**nog-1 – Nucleolar GTP-binding protein 1 in Caenorhabditis elegans**

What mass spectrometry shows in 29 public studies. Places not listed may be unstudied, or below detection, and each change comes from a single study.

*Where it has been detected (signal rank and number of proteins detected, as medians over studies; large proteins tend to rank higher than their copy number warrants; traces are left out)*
gonad | #150 of 2500 (1 study)
whole animal | #400 of 4700 (4 studies, 380 to 1100)
young adult | #420 of 4900 (3 studies, 400 to 720)
L4 larva | #550 of 3800 (2 studies, 500 to 600)
larva | #600 of 3300 (1 study)
whole body | #770 of 5100 (7 studies, 360 to 1200)
whole organism | #660 of 3800 (7 studies, 440 to 1200)
intestine | #740 of 2100 (1 study)
germline | #480 of 720 (1 study)
adult worm | #820 of 2100 (1 study)
gravid adult | #1200 of 3400 (1 study)
embryo | #1200 of 1900 (1 study)

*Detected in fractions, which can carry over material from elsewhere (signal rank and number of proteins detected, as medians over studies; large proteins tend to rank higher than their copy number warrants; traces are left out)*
L4 larva, mitochondria | #330 of 5900 (1 study)
whole animal, insoluble fraction | #360 of 3900 (1 study)
whole animal, polysomes | #420 of 2900 (1 study)
whole-animal lysate, insoluble fraction | #740 of 2700 (1 study)

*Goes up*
adult day 10 vs adult day 5, in single whole adult Caenorhabditis elegans worms: 1.8x (n=10)
L3 larvae (exiting dauer) vs dauer larvae, in whole daf-2(e1370) mutant Caenorhabditis elegans larvae: 21x (n=3)
added Hsp16.2 vs no added chaperone, in insoluble fraction of lysate from non-synchronized hsp-17 deletion Caenorhabditis elegans heated at 37 °C: 2.6x (n=4)
ncl-1 RNAi vs control RNAi at adult day 6, in whole adult Caenorhabditis elegans worms fed E. coli HT115: 1.8x (n=5)
ncl-1 RNAi vs control RNAi at adult day 12, in whole adult Caenorhabditis elegans worms fed E. coli HT115: 2.8x (n=5)

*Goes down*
adult day 5 vs adult day 1, in single whole adult Caenorhabditis elegans worms: 2.6x (n=11)
day 6 vs day 0, wild type, in insoluble protein aggregates from Caenorhabditis elegans: 1.6x (n=3)
added Hsp17 vs no added chaperone, in soluble fraction of lysate from non-synchronized hsp-17 deletion Caenorhabditis elegans heated at 37 °C: 1.7x (n=4)
day 5 vs day 1 of adulthood, wild type, in whole adult C. elegans worms: 1.8x (n=4)
daf-2(e1370) vs wild type, both at day 15 of adulthood, in whole adult C. elegans worms: 2.7x (n=4)
adult day 12 vs adult day 2, both control RNAi, in whole adult Caenorhabditis elegans worms fed E. coli HT115: 3x (n=5)

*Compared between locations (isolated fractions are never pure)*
gonad vs intestine, single-worm tissue, in Caenorhabditis elegans: 7.2x higher (n=6)
gonad vs intestine, tissue pooled from five worms, in Caenorhabditis elegans: 3.3x higher (n=4)
gonad vs intestine, in Caenorhabditis elegans: 6.4x higher (n=3)